== Zg16 (Zymogen granule membrane protein 16) in Mus musculus ==

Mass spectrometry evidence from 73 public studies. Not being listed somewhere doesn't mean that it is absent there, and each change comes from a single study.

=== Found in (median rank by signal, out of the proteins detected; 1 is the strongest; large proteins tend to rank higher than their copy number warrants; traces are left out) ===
* cecal contents (microbial community with Mus musculus): rank 9 of 1800 (1 study)
* feces: rank 6 of 560 (2 studies, 6 to 7)
* feces (microbial community with Mus musculus): rank 9 of 500 (4 studies, 7 to 24)
* intestinal epithelial cells: rank 37 of 7300 (1 study)
* pancreas: rank 65 of 2700 (5 studies, 31 to 120)
* feces (Mus musculus with microbial community): rank 20 of 170 (1 study)
* colonic mucus: rank 79 of 1500 (1 study)
* cecum: rank 160 of 4200 (1 study)
* cecal microbiota (microbial community with Mus musculus): rank 220 of 5900 (1 study)
* jejunum: rank 210 of 4500 (4 studies, 28 to 750)
* large intestine: rank 280 of 7300 (1 study)
* small intestine: rank 310 of 6900 (1 study)
* colon enterocytes: rank 170 of 1500 (1 study)
* colon epithelial cells: rank 330 of 5800 (4 studies, 83 to 490)
* colon absorptive progenitor cells: rank 180 of 1600 (1 study)
* distal colon: rank 340 of 6000 (1 study)
* colon: rank 280 of 3300 (12 studies, middle half 120 to 620)
* colon (Mus musculus with Citrobacter rodentium): rank 400 of 4700 (1 study)
* ileum: rank 450 of 3600 (2 studies, 240 to 670)
* ileum (Mus musculus with Schistosoma mansoni): rank 250 of 1100 (1 study)
* small intestine epithelium: rank 600 of 4200 (2 studies, 50 to 1200)
* intestine: rank 830 of 6000 (4 studies, 320 to 3700)
* colon secretory progenitor cells: rank 380 of 1100 (1 study)
* intestinal crypts: rank 780 of 3800 (2 studies, 300 to 1300)
* colon epithelium (Mus musculus with Citrobacter rodentium): rank 1100 of 6300 (1 study)
* proximal colon: rank 1100 of 5900 (1 study)
* intestinal villus: rank 450 of 1000 (1 study)
* pancreatic islets: rank 1100 of 5700 (4 studies, 700 to 3300)
* intestinal organoids: rank 1000 of 4600 (3 studies, 570 to 2600)
* urine: rank 580 of 1300 (2 studies, 120 to 1000)
* colon crypt stem cells: rank 660 of 1600 (1 study)
* intestinal smooth muscle: rank 620 of 960 (1 study)
* saliva: rank 1100 of 2700 (1 study)
* gastric epithelial cells: rank 2600 of 4400 (1 study)
* stomach: rank 3600 of 7700 (3 studies, 2200 to 4600)
* liver: rank 4400 of 6500 (3 studies, 1800 to 5200)

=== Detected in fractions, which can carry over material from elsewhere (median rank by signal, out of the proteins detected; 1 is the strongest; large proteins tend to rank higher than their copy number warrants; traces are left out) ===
* pancreas, extracellular matrix: rank 5 of 200 (1 study)
* pancreas, soluble fraction: rank 29 of 4000 (1 study)
* feces, extracellular proteins (Mus musculus with microbial community): rank 10 of 370 (1 study)
* pancreas, extracellular matrix-enriched fraction: rank 23 of 1200 (1 study)
* intestinal organoids, mitochondria: rank 94 of 2700 (1 study)
* blood serum, VLDL: rank 250 of 960 (1 study)

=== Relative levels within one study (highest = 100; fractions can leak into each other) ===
* liver 100, kidney 25, brain 18
* large intestine 100, small intestine 5, stomach 3

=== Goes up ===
* epithelial Dhps deletion vs floxed control, both infected with Citrobacter rodentium — isolated colonic epithelial cells of mice — 2.2-fold (n=3)
* C. rodentium-attached vs non-attached cells, wild-type infection at 6 dpi — EpCAM+ colonic epithelial cells sorted from distal colon of C57BL/6 mice — 2.1-fold (n=3)
* C. rodentium-attached vs non-attached cells, CRM12 infection at 6 dpi — EpCAM+ colonic epithelial cells sorted from distal colon of C57BL/6 mice — 2-fold (n=3)
* hymeglusin vs untreated control — mouse small intestinal organoids grown in culture — 3.5-fold (n=3)
* differentiated enterocyte-like state (Wnt inhibition with IWP-2) vs crypt-like state (Wnt stimulation with CHIR99021) — mini-gut organoids grown from mouse Lgr5+ intestinal stem cells in Matrigel — 110-fold (n=3)
* differentiated (Wnt inhibition, IWP-2) vs crypt-like (Wnt stimulation, CHIR99021) — mini-gut organoids grown in Matrigel from mouse Lgr5+ intestinal stem cells — 110-fold (n=3)
* treated vs untreated — proximal colon of mice — 3.2-fold (n=8)
* proximal tubule megalin deletion vs Cre-negative control, before cardiac arrest and CPR — 24 h urine collections from adult LRP2(fl/fl);apoE-Cre mice — 8.8-fold (n=2)

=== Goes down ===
* Citrobacter rodentium infection (14 days) vs uninfected, in Dhps floxed mice — isolated colonic epithelial cells of mice — 2.9-fold (n=4)
* wild-type Citrobacter rodentium infection vs uninfected — intestinal epithelial cells isolated from the colon of mice — 2-fold (n=2)
* high-fat diet vs low-fat diet — pancreas of C57BL/6J mice — 5.9-fold (n=12)

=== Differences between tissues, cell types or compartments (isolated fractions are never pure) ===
* distal vs proximal colon epithelium — Mus musculus — 3.5-fold higher (n=4)
* dorsal spinal cord vs dorsal root ganglia — Mus musculus — 3.8-fold higher (n=6)
* villi vs crypts, both pair-fed — Mus musculus — 2.5-fold higher (n=7)
* Lgr5-high cells vs Lgr5-low cells — Mus musculus — 2.5-fold lower (n=12)
* liver vs brain — Mus musculus — 5.4-fold higher (n=2)
* epithelial cell-enriched fraction vs whole jejunum tissue — Mus musculus — 1.9-fold higher (n=9)